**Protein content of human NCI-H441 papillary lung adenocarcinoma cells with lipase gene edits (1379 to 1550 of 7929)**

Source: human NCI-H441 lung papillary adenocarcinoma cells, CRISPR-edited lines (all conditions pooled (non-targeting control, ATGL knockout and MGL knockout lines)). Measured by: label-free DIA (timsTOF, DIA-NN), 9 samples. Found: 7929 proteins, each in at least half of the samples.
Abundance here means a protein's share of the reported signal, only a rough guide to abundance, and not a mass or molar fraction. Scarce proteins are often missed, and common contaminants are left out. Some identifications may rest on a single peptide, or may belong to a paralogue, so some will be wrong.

| gene name | protein id | protein | share (%) | found in |
| --- | --- | --- | --- | --- |
| CAT | P04040 | Catalase | 0.014 | 9/9 |
| TJP2 | Q9UDY2 | Tight junction protein 2 | 0.014 | 9/9 |
| UCHL5 | Q9Y5K5 | Ubiquitin carboxyl-terminal hydrolase isozyme L5 | 0.014 | 9/9 |
| VPS37B | Q9H9H4 | Vacuolar protein sorting-associated protein 37B | 0.014 | 9/9 |
| SEC61A1 | P61619 | Protein transport protein Sec61 subunit alpha isoform 1 | 0.014 | 9/9 |
| CDH3 | P22223 | Cadherin-3 | 0.014 | 9/9 |
| TIPRL | O75663 | TIP41-like protein | 0.014 | 9/9 |
| PLOD3 | O60568 | Multifunctional procollagen lysine hydroxylase and glycosyltransferase LH3 | 0.014 | 9/9 |
| RAC3 | P60763 | Ras-related C3 botulinum toxin substrate 3 | 0.014 | 9/9 |
| SLFN5 | Q08AF3 | Schlafen family member 5 | 0.014 | 9/9 |
| DNAJC8 | O75937 | DnaJ homolog subfamily C member 8 | 0.014 | 9/9 |
| HSPA14 | Q0VDF9 | Heat shock 70 kDa protein 14 | 0.014 | 9/9 |
| FAF1 | Q9UNN5 | FAS-associated factor 1 | 0.014 | 9/9 |
| GRHPR | Q9UBQ7 | Glyoxylate reductase/hydroxypyruvate reductase | 0.014 | 9/9 |
| AP1G1 | O43747 | AP-1 complex subunit gamma-1 | 0.014 | 9/9 |
| STK24 | Q9Y6E0 | Serine/threonine-protein kinase 24 | 0.014 | 9/9 |
| MARCKSL1 | P49006 | MARCKS-related protein | 0.014 | 9/9 |
| DIS3 | Q9Y2L1 | Exosome complex exonuclease RRP44 | 0.014 | 9/9 |
| RAP1B | P61224 | Ras-related protein Rap-1b | 0.014 | 9/9 |
| NCSTN | Q92542 | Nicastrin | 0.014 | 9/9 |
| MAPKAPK5 | Q8IW41 | MAP kinase-activated protein kinase 5 | 0.014 | 9/9 |
| DNAJC3 | Q13217 | DnaJ homolog subfamily C member 3 | 0.014 | 9/9 |
| AK3 | Q9UIJ7 | GTP:AMP phosphotransferase AK3, mitochondrial | 0.014 | 9/9 |
| LUC7L3 | O95232 | Luc7-like protein 3 | 0.014 | 9/9 |
| VAMP8 | Q9BV40 | Vesicle-associated membrane protein 8 | 0.014 | 9/9 |
| DCTN2 | Q13561 | Dynactin subunit 2 | 0.013 | 9/9 |
| GTF3C3 | Q9Y5Q9 | General transcription factor 3C polypeptide 3 | 0.013 | 9/9 |
| GPRC5A | Q8NFJ5 | Retinoic acid-induced protein 3 | 0.013 | 9/9 |
| NUP54 | Q7Z3B4 | Nucleoporin p54 | 0.013 | 9/9 |
| PACS1 | Q6VY07 | Phosphofurin acidic cluster sorting protein 1 | 0.013 | 9/9 |
| MRPL39 | Q9NYK5 | Large ribosomal subunit protein mL39 | 0.013 | 9/9 |
| PSMB6 | P28072 | Proteasome subunit beta type-6 | 0.013 | 9/9 |
| ABHD14B | Q96IU4 | Putative protein-lysine deacylase ABHD14B | 0.013 | 9/9 |
| HNRNPA0 | Q13151 | Heterogeneous nuclear ribonucleoprotein A0 | 0.013 | 9/9 |
| IER3IP1 | Q9Y5U9 | Immediate early response 3-interacting protein 1 | 0.013 | 9/9 |
| BLVRA | P53004 | Biliverdin reductase A | 0.013 | 9/9 |
| GLRX5 | Q86SX6 | Glutaredoxin-related protein 5, mitochondrial | 0.013 | 9/9 |
| TSN | Q15631 | Translin | 0.013 | 9/9 |
| DBNL | Q9UJU6 | Drebrin-like protein | 0.013 | 9/9 |
| PGP | A6NDG6 | Glycerol-3-phosphate phosphatase | 0.013 | 9/9 |
| FHOD1 | Q9Y613 | FH1/FH2 domain-containing protein 1 | 0.013 | 9/9 |
| THOC2 | Q8NI27 | THO complex subunit 2 | 0.013 | 9/9 |
| ACADVL | P49748 | Very long-chain specific acyl-CoA dehydrogenase, mitochondrial | 0.013 | 9/9 |
| ADGRE5 | P48960 | Adhesion G protein-coupled receptor E5 | 0.013 | 9/9 |
| SMC4 | Q9NTJ3 | Structural maintenance of chromosomes protein 4 | 0.013 | 9/9 |
| TOMM22 | Q9NS69 | Mitochondrial import receptor subunit TOM22 homolog | 0.013 | 9/9 |
| OCIAD1 | Q9NX40 | OCIA domain-containing protein 1 | 0.013 | 9/9 |
| SRP72 | O76094 | Signal recognition particle subunit SRP72 | 0.013 | 9/9 |
| FIS1 | Q9Y3D6 | Mitochondrial fission 1 protein | 0.013 | 9/9 |
| ATP1B3 | P54709 | Sodium/potassium-transporting ATPase subunit beta-3 | 0.013 | 9/9 |
| HSD17B11 | Q8NBQ5 | Estradiol 17-beta-dehydrogenase 11 | 0.013 | 9/9 |
| MAGOH/MAGOHB | P61326 | Protein mago nashi homolog | 0.013 | 9/9 |
| DNPH1 | O43598 | 5-hydroxymethyl-dUMP N-hydrolase | 0.013 | 9/9 |
| DDAH2 | O95865 | Putative hydrolase DDAH2 | 0.013 | 9/9 |
| TWF2 | Q6IBS0 | Twinfilin-2 | 0.013 | 9/9 |
| AP3B1 | O00203 | AP-3 complex subunit beta-1 | 0.013 | 9/9 |
| LZIC | Q8WZA0 | Protein LZIC | 0.013 | 9/9 |
| SRPRB | Q9Y5M8 | Signal recognition particle receptor subunit beta | 0.013 | 9/9 |
| ACACA | Q13085 | Acetyl-CoA carboxylase 1 | 0.013 | 9/9 |
| UBAP1 | Q9NZ09 | Ubiquitin-associated protein 1 | 0.013 | 9/9 |
| CPD | O75976 | Carboxypeptidase D | 0.013 | 9/9 |
| LRRC40 | Q9H9A6 | Leucine-rich repeat-containing protein 40 | 0.013 | 9/9 |
| YARS2 | Q9Y2Z4 | Tyrosine--tRNA ligase, mitochondrial | 0.013 | 9/9 |
| MAT2B | Q9NZL9 | Methionine adenosyltransferase 2 subunit beta | 0.013 | 9/9 |
| HEATR1 | Q9H583 | HEAT repeat-containing protein 1 | 0.013 | 9/9 |
| GNS | P15586 | N-acetylglucosamine-6-sulfatase | 0.013 | 9/9 |
| PUS7 | Q96PZ0 | Pseudouridylate synthase 7 homolog | 0.013 | 9/9 |
| DDB1 | Q16531 | DNA damage-binding protein 1 | 0.013 | 9/9 |
| TIMM8A | O60220 | Mitochondrial import inner membrane translocase subunit Tim8 A | 0.013 | 9/9 |
| CAPZA2 | P47755 | F-actin-capping protein subunit alpha-2 | 0.013 | 9/9 |
| EIF3G | O75821 | Eukaryotic translation initiation factor 3 subunit G | 0.013 | 9/9 |
| RPL28 | P46779 | Large ribosomal subunit protein eL28 | 0.013 | 9/9 |
| NCAPD2 | Q15021 | Condensin complex subunit 1 | 0.013 | 9/9 |
| PPIAL4C/PPIAL4G | A0A0B4J2A2 | Peptidyl-prolyl cis-trans isomerase A-like 4C | 0.013 | 8/9 |
| VAPB | O95292 | Vesicle-associated membrane protein-associated protein B/C | 0.013 | 9/9 |
| TRA2B | P62995 | Transformer-2 protein homolog beta | 0.013 | 9/9 |
| RELA | Q04206 | Transcription factor p65 | 0.013 | 9/9 |
| MRPL50 | Q8N5N7 | Large ribosomal subunit protein mL50 | 0.013 | 9/9 |
| GTF3C2 | Q8WUA4 | General transcription factor 3C polypeptide 2 | 0.013 | 9/9 |
| RANBP2 | P49792 | E3 SUMO-protein ligase RanBP2 | 0.013 | 9/9 |
| LSM7 | Q9UK45 | U6 snRNA-associated Sm-like protein LSm7 | 0.013 | 9/9 |
| CAD | P27708 | Multifunctional protein CAD | 0.013 | 9/9 |
| DNM1L | O00429 | Dynamin-1-like protein | 0.013 | 9/9 |
| COX6C | P09669 | Cytochrome c oxidase subunit 6C | 0.013 | 9/9 |
| FLII | Q13045 | Protein flightless-1 homolog | 0.013 | 9/9 |
| LETM1 | O95202 | Mitochondrial proton/calcium exchanger protein | 0.013 | 9/9 |
| HNRNPUL1 | Q9BUJ2 | Heterogeneous nuclear ribonucleoprotein U-like protein 1 | 0.013 | 9/9 |
| WIPF2 | Q8TF74 | WAS/WASL-interacting protein family member 2 | 0.013 | 9/9 |
| NDUFA13 | Q9P0J0 | NADH dehydrogenase [ubiquinone] 1 alpha subcomplex subunit 13 | 0.013 | 9/9 |
| SEC13 | P55735 | Protein SEC13 homolog | 0.013 | 9/9 |
| MAGT1 | Q9H0U3 | Dolichyl-diphosphooligosaccharide--protein glycosyltransferase subunit MAGT1 | 0.013 | 9/9 |
| BTF3L4 | Q96K17 | Transcription factor BTF3 homolog 4 | 0.013 | 9/9 |
| BPNT1 | O95861 | 3'(2'),5'-bisphosphate nucleotidase 1 | 0.013 | 9/9 |
| UBFD1 | O14562 | Ubiquitin domain-containing protein UBFD1 | 0.013 | 9/9 |
| EHBP1L1 | Q8N3D4 | EH domain-binding protein 1-like protein 1 | 0.013 | 9/9 |
| SUCLG1 | P53597 | Succinate--CoA ligase [ADP/GDP-forming] subunit alpha, mitochondrial | 0.013 | 9/9 |
| YTHDF3 | Q7Z739 | YTH domain-containing family protein 3 | 0.013 | 9/9 |
| PNN | Q9H307 | Pinin | 0.013 | 9/9 |
| PMM2 | O15305 | Phosphomannomutase 2 | 0.013 | 9/9 |
| TMEM263 | Q8WUH6 | Transmembrane protein 263 | 0.013 | 9/9 |
| ARL8B | Q9NVJ2 | ADP-ribosylation factor-like protein 8B | 0.013 | 9/9 |
| GPS1 | Q13098 | COP9 signalosome complex subunit 1 | 0.013 | 9/9 |
| TAF15 | Q92804 | TATA-binding protein-associated factor 2N | 0.013 | 9/9 |
| PYCR3 | Q53H96 | Pyrroline-5-carboxylate reductase 3 | 0.013 | 9/9 |
| GBA1 | P04062 | Lysosomal acid glucosylceramidase | 0.013 | 9/9 |
| PPIL1 | Q9Y3C6 | Peptidyl-prolyl cis-trans isomerase-like 1 | 0.013 | 9/9 |
| C8orf82 | Q6P1X6 | UPF0598 protein C8orf82 | 0.013 | 9/9 |
| CCNK | O75909 | Cyclin-K | 0.013 | 9/9 |
| MRPL41 | Q8IXM3 | Large ribosomal subunit protein mL41 | 0.013 | 9/9 |
| TSPO | P30536 | Translocator protein | 0.012 | 9/9 |
| COPS2 | P61201 | COP9 signalosome complex subunit 2 | 0.012 | 9/9 |
| NAE1 | Q13564 | NEDD8-activating enzyme E1 regulatory subunit | 0.012 | 9/9 |
| SFXN3 | Q9BWM7 | Sideroflexin-3 | 0.012 | 9/9 |
| DNAJC19 | Q96DA6 | Mitochondrial import inner membrane translocase subunit TIM14 | 0.012 | 9/9 |
| RASA1 | P20936 | Ras GTPase-activating protein 1 | 0.012 | 9/9 |
| CNIH4 | Q9P003 | Protein cornichon homolog 4 | 0.012 | 9/9 |
| UBE2C | O00762 | Ubiquitin-conjugating enzyme E2 C | 0.012 | 9/9 |
| STMN2 | Q93045 | Stathmin-2 | 0.012 | 9/9 |
| ARPC5L | Q9BPX5 | Actin-related protein 2/3 complex subunit 5-like protein | 0.012 | 9/9 |
| FKBP1A | P62942 | Peptidyl-prolyl cis-trans isomerase FKBP1A | 0.012 | 9/9 |
| EDC4 | Q6P2E9 | Enhancer of mRNA-decapping protein 4 | 0.012 | 9/9 |
| WDR77 | Q9BQA1 | Methylosome protein WDR77 | 0.012 | 9/9 |
| G3BP2 | Q9UN86 | Ras GTPase-activating protein-binding protein 2 | 0.012 | 9/9 |
| SMC3 | Q9UQE7 | Structural maintenance of chromosomes protein 3 | 0.012 | 9/9 |
| MRPL13 | Q9BYD1 | Large ribosomal subunit protein uL13m | 0.012 | 9/9 |
| MSH2 | P43246 | DNA mismatch repair protein Msh2 | 0.012 | 9/9 |
| ABCF3 | Q9NUQ8 | ATP-binding cassette sub-family F member 3 | 0.012 | 9/9 |
| AGPS | O00116 | Alkyldihydroxyacetonephosphate synthase, peroxisomal | 0.012 | 9/9 |
| PITHD1 | Q9GZP4 | PITH domain-containing protein 1 | 0.012 | 9/9 |
| DFFA | O00273 | DNA fragmentation factor subunit alpha | 0.012 | 9/9 |
| BTAF1 | O14981 | TATA-binding protein-associated factor 172 | 0.012 | 9/9 |
| PCYT1A | P49585 | Choline-phosphate cytidylyltransferase A | 0.012 | 9/9 |
| PDCD4 | Q53EL6 | Programmed cell death protein 4 | 0.012 | 9/9 |
| ITGB5 | P18084 | Integrin beta-5 | 0.012 | 9/9 |
| AFDN | P55196 | Afadin | 0.012 | 9/9 |
| FKBP4 | Q02790 | Peptidyl-prolyl cis-trans isomerase FKBP4 | 0.012 | 9/9 |
| RAB3D | O95716 | Ras-related protein Rab-3D | 0.012 | 9/9 |
| PSPC1 | Q8WXF1 | Paraspeckle component 1 | 0.012 | 9/9 |
| FIP1L1 | Q6UN15 | Pre-mRNA 3'-end-processing factor FIP1 | 0.012 | 9/9 |
| FHL2 | Q14192 | Four and a half LIM domains protein 2 | 0.012 | 9/9 |
| TUBG1 | P23258 | Tubulin gamma-1 chain | 0.012 | 9/9 |
| CHRAC1 | Q9NRG0 | Chromatin accessibility complex protein 1 | 0.012 | 9/9 |
| TJP1 | Q07157 | Tight junction protein 1 | 0.012 | 9/9 |
| TFAM | Q00059 | Transcription factor A, mitochondrial | 0.012 | 9/9 |
| HSPH1 | Q92598 | Heat shock protein 105 kDa | 0.012 | 9/9 |
| FUBP3 | Q96I24 | Far upstream element-binding protein 3 | 0.012 | 9/9 |
| NT5C2 | P49902 | Cytosolic purine 5'-nucleotidase | 0.012 | 9/9 |
| DNASE2 | O00115 | Deoxyribonuclease-2-alpha | 0.012 | 9/9 |
| ETHE1 | O95571 | Persulfide dioxygenase ETHE1, mitochondrial | 0.012 | 9/9 |
| FAM120A | Q9NZB2 | Constitutive coactivator of PPAR-gamma-like protein 1 | 0.012 | 9/9 |
| P4HA1 | P13674 | Prolyl 4-hydroxylase subunit alpha-1 | 0.012 | 9/9 |
| TXNDC12 | O95881 | Thioredoxin domain-containing protein 12 | 0.012 | 9/9 |
| MMUT | P22033 | Methylmalonyl-CoA mutase, mitochondrial | 0.012 | 9/9 |
| CD59 | P13987 | CD59 glycoprotein | 0.012 | 9/9 |
| TSG101 | Q99816 | Tumor susceptibility gene 101 protein | 0.012 | 9/9 |
| UBQLN2 | Q9UHD9 | Ubiquilin-2 | 0.012 | 9/9 |
| OGA | O60502 | Protein O-GlcNAcase | 0.012 | 9/9 |
| PUM1 | Q14671 | Pumilio homolog 1 | 0.012 | 9/9 |
| EIF3L | Q9Y262 | Eukaryotic translation initiation factor 3 subunit L | 0.012 | 9/9 |
| NUP153 | P49790 | Nuclear pore complex protein Nup153 | 0.012 | 9/9 |
| RABIF | P47224 | Guanine nucleotide exchange factor MSS4 | 0.012 | 9/9 |
| RSU1 | Q15404 | Ras suppressor protein 1 | 0.012 | 9/9 |
| LEMD2 | Q8NC56 | LEM domain-containing protein 2 | 0.012 | 9/9 |
| EXOSC6 | Q5RKV6 | Exosome complex component MTR3 | 0.012 | 9/9 |
| SCAF8 | Q9UPN6 | SR-related and CTD-associated factor 8 | 0.012 | 9/9 |
| MRPS23 | Q9Y3D9 | Small ribosomal subunit protein mS23 | 0.012 | 9/9 |
| SLC25A1 | P53007 | Tricarboxylate transport protein, mitochondrial | 0.012 | 9/9 |
| SNX1 | Q13596 | Sorting nexin-1 | 0.012 | 9/9 |
| ATXN10 | Q9UBB4 | Ataxin-10 | 0.012 | 9/9 |
| NDUFA8 | P51970 | NADH dehydrogenase [ubiquinone] 1 alpha subcomplex subunit 8 | 0.012 | 9/9 |
| BOP1 | Q14137 | Ribosome biogenesis protein BOP1 | 0.012 | 9/9 |
| PPIF | P30405 | Peptidyl-prolyl cis-trans isomerase F, mitochondrial | 0.012 | 9/9 |